# LAT2, Linker for activation of T-cells family member 2 in Homo sapiens

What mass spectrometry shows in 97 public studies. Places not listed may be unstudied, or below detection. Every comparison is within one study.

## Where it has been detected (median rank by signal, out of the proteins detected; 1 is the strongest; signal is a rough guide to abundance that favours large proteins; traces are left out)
OCI-AML2 cells; rank 1100 of 5200 (2 studies, 860 to 1400)
THP-1 cells (Homo sapiens with Mycobacterium marinum); rank 960 of 3100 (1 study)
OCI-AML3 cells; rank 1200 of 4300 (3 studies, 1100 to 2200)
ML-2 cells; rank 1500 of 5800 (1 study)
RS4;11 cells; rank 1700 of 5800 (1 study)
THP-1 macrophages; rank 1700 of 5500 (7 studies, 1300 to 3200)
THP-1 cells (Homo sapiens with Semliki Forest virus); rank 1600 of 4900 (1 study)
adipose tissue mast cells; rank 1300 of 3000 (1 study)
NB4 cells; rank 1900 of 6000 (1 study)
HL-60 cells; rank 1900 of 5700 (3 studies, 1100 to 2000)
KG-1a cells; rank 1900 of 6000 (1 study)
THP-1 cells; rank 1900 of 4800 (15 studies, middle half 1500 to 2600)
MOLM-13 cells; rank 2200 of 5800 (3 studies, 1600 to 3800)
EOL-1 cells; rank 2200 of 5900 (1 study)
SKM-1 cells; rank 2300 of 6000 (1 study)
skin mast cells; rank 1600 of 2900 (1 study)
OCI-AML5 cells; rank 2300 of 5900 (1 study)
MV4-11 cells; rank 2400 of 6300 (6 studies, 1900 to 3600)
neutrophils; rank 2200 of 5000 (1 study)
leukemic stem/progenitor cells; rank 2800 of 7800 (1 study)
monocyte-derived macrophages; rank 2400 of 5700 (5 studies, 1800 to 3900)
PLB-985 cells; rank 2400 of 5900 (1 study)
PL-21 cells; rank 2400 of 5700 (1 study)
U1 cells (Homo sapiens with Human immunodeficiency virus 1); rank 2600 of 6400 (1 study)
Ramos cells; rank 2700 of 6700 (2 studies, 1800 to 3500)
AML cells; rank 2600 of 5800 (4 studies, 2100 to 3900)
mobilized peripheral blood CD34+ cells; rank 3100 of 8300 (1 study)
SIG-M5 cells; rank 2600 of 5800 (1 study)
LOUCY cells; rank 2100 of 3600 (1 study)
KG-1 cells; rank 2700 of 6000 (1 study)
KBM-7 cells; rank 3000 of 7500 (1 study)
SEM cells; rank 3200 of 8100 (1 study)
iPSC-derived macrophages; rank 3100 of 7200 (2 studies, 1500 to 4600)
THP-1 macrophages (Homo sapiens with Vaccinia virus); rank 3100 of 7200 (1 study)
blood neutrophils; rank 2300 of 3900 (4 studies, 1300 to 3000)
U937 cells; rank 2800 of 5400 (6 studies, 2500 to 3100)
tonsil; rank 2800 of 5000 (1 study)
Mono-Mac-6 cells; rank 3100 of 6000 (1 study)
ME-1 cells; rank 3100 of 5800 (1 study)
HMy2.C1R cells; rank 3700 of 7700 (1 study)
SD-1 cells; rank 3200 of 5700 (1 study)
MM6 cells; rank 3300 of 5900 (1 study)
peripheral blood mononuclear cells; rank 3600 of 6600 (1 study)
skin-derived mast cells; rank 2800 of 4100 (1 study)
MM1 cells; rank 3300 of 5600 (2 studies)
peripheral blood leukocytes; rank 2800 of 4100 (1 study)
TEX cells; rank 3800 of 6800 (1 study)
CD34+ hematopoietic stem/progenitor cells; rank 4000 of 7000 (1 study)
microglia; rank 4000 of 7200 (1 study)
peripheral blood leukemia cells; rank 3600 of 5800 (1 study)
RC-K8 cells; rank 4500 of 7800 (1 study)
TT cells; rank 4600 of 8100 (1 study)

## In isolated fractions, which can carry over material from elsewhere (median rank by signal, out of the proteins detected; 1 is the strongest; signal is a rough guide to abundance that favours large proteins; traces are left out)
MOLM-14 cells, extracellular vesicles; rank 390 of 2800 (1 study)
SUP-B15 cells, cell surface; rank 400 of 2300 (1 study)
HL-60 cells, SMA-resistant membranes; rank 320 of 1400 (1 study)
SEM cells, cell surface; rank 540 of 2400 (1 study)

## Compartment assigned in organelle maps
plasma membrane; U2OS cells, THP-1 cells
nucleus (UniProt gives cell membrane); NCI-H1975 cells, NCI-H2009 cells

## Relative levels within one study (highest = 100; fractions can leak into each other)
haematopoietic and lymphoid cancer cell lines 100, pancreas cancer cell lines 19, autonomic ganglia cancer cell lines 16, endometrium cancer cell lines 8, down to soft tissue cancer cell lines 7
SUP-B15 cells cell surface 100, SEM cells cell surface 92, TOM-1 cells cell surface 43, BV-173 cells cell surface 23, down to RS4;11 cells cell surface 4
OCI-AML2 cells 100, ML-2 cells 86, RS4;11 cells 75, HL-60 cells 66, down to UT-7 cells 8
NALL-1 cells 100, COG-LL-394h cells 93, MHH-CALL-4 cells 78, MHH-CALL-2 cells 73, down to Jurkat cells 12
NOMO-1 cells 100
fractions of MDA-MB-231 cells: large extracellular vesicles 100, small extracellular vesicles 44, motile vesicles 13, blebbisomes 13

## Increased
auxin-induced UPF1 depletion (18 h) vs DMSO — human HCT116 cells with auxin-inducible degron-tagged UPF1 — 1.5× (n=5)
auxin-induced UPF1 depletion (24 h) vs DMSO — human HCT116 cells with auxin-inducible degron-tagged UPF1 — 1.6× (n=4)
14 days on 3D PDMS scaffolds vs day 0 — CD34-positive hematopoietic stem cells from mobilized peripheral blood of healthy donors, expanded in vitro — 1.7× (n=4)
M1 polarization (LPS + IFN-gamma) vs M2 polarization (IL-4 + IL-13) — in vitro polarized macrophages derived from blood monocytes of healthy donors — 1.8× (n=3)
DOT1L inhibitor plus EZH2 inhibitor vs DMSO — human OCI-Ly8 diffuse large B cell lymphoma cells — 1.8× (n=4)
SW620 vs SW480 cells — human SW620 colorectal adenocarcinoma cells vs human SW480 colorectal adenocarcinoma cells — 1.5× (n=3)
Semliki Forest virus infection vs mock — human THP-1 cells — 2.1× (n=4)
PMA (24 h) vs untreated, in CAPN2 knockout cells — human CAPN2-knockout THP-1 cells — 2.3× (n=4)
prostratin vs untreated — human U937 promonocytic cells — 1.5× (n=3)
DON plus prostratin vs untreated — human U937 promonocytic cells — 1.4× (n=3)

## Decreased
EBV infection (4 days) vs uninfected — primary B cells isolated from human peripheral blood and cultured — 1.6× (n=3)
EBV infection (7 days) vs uninfected — primary B cells isolated from human peripheral blood and cultured — 1.5× (n=3)
EBV infection (14 days) vs uninfected — primary B cells isolated from human peripheral blood and cultured — 1.5× (n=3)
ML-792 (SUMOi) vs DMSO, 24 h after induction — chromatin fraction of human BLaER1 cells — 4.5× (n=3)
AML1-ETO-positive vs AML1-ETO-negative AML — CD34+ bone marrow cells from adults with acute myeloid leukemia — quantified only in AML1-ETO negative (n=4)
venetoclax-azacitidine resistant subline vs parental — human HL-60 acute myeloid leukemia cells — 5.1× (n=4)
RSL3 vs vehicle (DMSO) — human HT-1080 fibrosarcoma cells — 1.3× (n=3)
100 nM crenolanib vs DMSO control — human MOLM-14 acute myeloid leukemia cells — 1.8× (n=3)
crenolanib plus HPI-1 combination vs DMSO control — human MOLM-14 acute myeloid leukemia cells — 1.4× (n=3)
100 nM crenolanib vs DMSO control — extracellular vesicles secreted by human MOLM-14 acute myeloid leukemia cells — 2.3× (n=3)
10 nM crenolanib plus 50 nM HPI-1 vs DMSO control — extracellular vesicles secreted by human MOLM-14 acute myeloid leukemia cells — 1.9× (n=3)
ZNF217 knockout vs wild type — human RC-K8 lymphoma cell clones — 1.6× (n=4)
PMA-differentiated M0 macrophages vs undifferentiated THP-1 monocytes — PMA-differentiated human THP-1 macrophages vs human THP-1 cells — 2.6× (n=3)

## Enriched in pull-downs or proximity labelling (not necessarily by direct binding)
BLK-miniTurbo pull-down vs GFP-miniTurbo, both DMSO — streptavidin pull-downs of miniTurbo proximity labelling in human KBM7 cells — 3.2× (n=3)
BirA*-KRasG12V pull-down vs BirA* alone, cells on plastic dishes — streptavidin pull-downs from a human pancreatic cell line (KP4, Suit-2 or h6c7) expressing BirA* constructs — quantified only in KRas plastic (n=3)

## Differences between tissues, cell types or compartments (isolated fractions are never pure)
HLE cells vs PH5CH hepatocytes — Homo sapiens — quantified only in HLE (n=3)
small extracellular vesicles vs cell lysate — human SW620 colorectal cancer cells — quantified only in SW620 sEV (n=3)

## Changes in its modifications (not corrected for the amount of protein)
K77 ubiquitination (GlyGly on lysine) (Q9GZY6): 3-IB-PP1 (5 min) vs DMSO — human TMD8 B-cell lymphoma cells expressing analog-sensitive CSK-T266G — 1.6× higher (n=3)
K79 ubiquitination (GlyGly on lysine) (Q9GZY6): CSK inhibitor (5 min) vs DMSO — human TMD8 B-cell lymphoma cells — 2× higher (n=2)
S125 phosphorylation (Q9GZY6): SCF (8 min) vs untreated — human skin-derived mast cells cultured from skin — 5.7× higher (n=3)
S125 phosphorylation (Q9GZY6): SCF (30 min) vs untreated — human skin-derived mast cells cultured from skin — 7.7× higher (n=3)
S125 phosphorylation (Q9GZY6): SCF (8 min) vs untreated — human skin-derived mast cells cultured from foreskin tissue — 5.7× higher (n=3)
S125 phosphorylation (Q9GZY6): SCF (30 min) vs untreated — human skin-derived mast cells cultured from foreskin tissue — 7.7× higher (n=3)
S135 phosphorylation (Q9GZY6): 30 min anti-IgM stimulation vs unstimulated, both with DMSO solvent — human BL-2 Burkitt lymphoma cells — 3× lower (n=2)
S135 phosphorylation (Q9GZY6): CRP-XL (10 µg/ml, 5 min) vs resting — washed blood platelets from healthy adult volunteers — 1.5× lower (n=5)
S135 phosphorylation (Q9GZY6): SCF (8 min) vs untreated — human skin-derived mast cells cultured from skin — 2.1× lower (n=3)
S135 phosphorylation (Q9GZY6): SCF (30 min) vs untreated — human skin-derived mast cells cultured from skin — 2.3× lower (n=3)
S135 phosphorylation (Q9GZY6): SCF (8 min) vs untreated — human skin-derived mast cells cultured from foreskin tissue — 2.6× lower (n=3)
S135 phosphorylation (Q9GZY6): SCF (30 min) vs untreated — human skin-derived mast cells cultured from foreskin tissue — 2.3× lower (n=3)
S167 phosphorylation (Q9GZY6): SCF (8 min) vs untreated — human skin-derived mast cells cultured from skin — 1.8× higher (n=3)
S167 phosphorylation (Q9GZY6): SCF (30 min) vs untreated — human skin-derived mast cells cultured from skin — 1.8× higher (n=3)
S167 phosphorylation (Q9GZY6): SCF (8 min) vs untreated — human skin-derived mast cells cultured from foreskin tissue — 1.8× higher (n=3)
S167 phosphorylation (Q9GZY6): SCF (30 min) vs untreated — human skin-derived mast cells cultured from foreskin tissue — 1.8× higher (n=3)
S44 phosphorylation (Q9GZY6): 30 min anti-IgM stimulation vs unstimulated, both with DMSO solvent — human BL-2 Burkitt lymphoma cells — 1.7× lower (n=2)
S44 phosphorylation (Q9GZY6): CRP-XL (10 µg/ml, 5 min) vs resting — washed blood platelets from healthy adult volunteers — 1.4× lower (n=5)
S44 and/or S51 phosphorylation (Q9GZY6): cisplatin for 24 h vs untreated, V5 control cells — human OVCAR5 ovarian cancer cells — quantified only in V5 cisplatin 24h (n=4)
S44 and/or S51 phosphorylation (Q9GZY6): cisplatin for 24 h vs untreated, V5-CT45 cells — human OVCAR5 ovarian cancer cells — quantified only in CT45 cisplatin 24h (n=4)
S51 phosphorylation (Q9GZY6): RICTOR shRNA vs scrambled shRNA, both after ionizing irradiation — human ACHN kidney cancer cells with RICTOR shRNA vs human ACHN kidney cancer cells with scrambled shRNA — 2.6× lower (n=4)
S86 phosphorylation (Q9GZY6): CRP-XL (10 µg/ml, 5 min) vs resting — washed blood platelets from healthy adult volunteers — 2.9× higher (n=5)
S86 phosphorylation (Q9GZY6): SCF (8 min) vs untreated — human skin-derived mast cells cultured from skin — 3× lower (n=3)
S86 phosphorylation (Q9GZY6): additional 10% serum (10 min) vs untreated — human SU-DHL-4 cells — 1.5× higher (n=4)
Y118 tyrosine phosphorylation (Q9GZY6): CSK inhibitor (15 min) vs DMSO — human HBL1 B-cell lymphoma cells — 1.8× lower (n=3)
Y118 tyrosine phosphorylation (Q9GZY6): CSK inhibitor (120 min) vs DMSO — human HBL1 B-cell lymphoma cells — 2.3× lower (n=3)
Y118 tyrosine phosphorylation (Q9GZY6): 3-IB-PP1 (120 min) vs DMSO — human TMD8 B-cell lymphoma cells expressing analog-sensitive CSK-T266G — 1.6× lower (n=2)
Y118 tyrosine phosphorylation (Q9GZY6): CSK inhibitor (15 min) vs DMSO — human TMD8 B-cell lymphoma cells — 1.7× higher (n=3)
Y118 tyrosine phosphorylation (Q9GZY6): CSK inhibitor (120 min) vs DMSO — human TMD8 B-cell lymphoma cells — 1.5× lower (n=3)
Y136 tyrosine phosphorylation (Q9GZY6): CSK inhibitor (15 min) vs DMSO — human DOHH2 B-cell lymphoma cells — 4.7× higher (n=3)
Y136 tyrosine phosphorylation (Q9GZY6): CSK inhibitor (15 min) vs DMSO — human HBL1 B-cell lymphoma cells — 1.8× lower (n=3)
Y136 tyrosine phosphorylation (Q9GZY6): CSK inhibitor (120 min) vs DMSO — human HBL1 B-cell lymphoma cells — 2.9× lower (n=3)
Y136 phosphotyrosine (pY-IP enriched phosphorylation) (Q9GZY6): 100 nM midostaurin vs vehicle — human MV4-11 leukemia cells — 3.6× lower (n=2)
Y136 phosphorylation (Q9GZY6): SCF (8 min) vs untreated — human skin-derived mast cells cultured from skin — 2.2× higher (n=3)
Y136 phosphorylation (Q9GZY6): SCF (8 min) vs untreated — human skin-derived mast cells cultured from foreskin tissue — 2.2× higher (n=3)
Y136 tyrosine phosphorylation (Q9GZY6): 3-IB-PP1 (15 min) vs DMSO — human TMD8 B-cell lymphoma cells expressing analog-sensitive CSK-T266G — 1.6× higher (n=2)
Y136 tyrosine phosphorylation (Q9GZY6): CSK inhibitor (15 min) vs DMSO — human TMD8 B-cell lymphoma cells — 2.1× higher (n=3)
Y193 tyrosine phosphorylation (Q9GZY6): CSK inhibitor (15 min) vs DMSO — human DOHH2 B-cell lymphoma cells — 3.2× higher (n=3)
Y40 tyrosine phosphorylation (Q9GZY6): CSK inhibitor (15 min) vs DMSO — human DOHH2 B-cell lymphoma cells — 2.7× higher (n=3)
Y58 tyrosine phosphorylation (Q9GZY6): CSK inhibitor (15 min) vs DMSO — human DOHH2 B-cell lymphoma cells — 2.4× higher (n=3)
Y58 tyrosine phosphorylation (Q9GZY6): CSK inhibitor (120 min) vs DMSO — human DOHH2 B-cell lymphoma cells — 1.6× lower (n=3)
Y58 tyrosine phosphorylation (Q9GZY6): CSK inhibitor (120 min) vs DMSO — human HBL1 B-cell lymphoma cells — 1.8× lower (n=3)
Y58 tyrosine phosphorylation (Q9GZY6): 3-IB-PP1 (15 min) vs DMSO — human TMD8 B-cell lymphoma cells expressing analog-sensitive CSK-T266G — 2.6× higher (n=2)